## Glycine max LOC100785990 – ADP/ATP translocase

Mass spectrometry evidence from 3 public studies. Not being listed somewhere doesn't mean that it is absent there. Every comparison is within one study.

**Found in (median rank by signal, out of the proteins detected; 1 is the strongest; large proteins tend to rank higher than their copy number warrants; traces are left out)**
• alternative protein food	no. 700 of 4300 (1 study)
• leaf	no. 1100 of 7200 (1 study)
• root	no. 2800 of 5500 (1 study)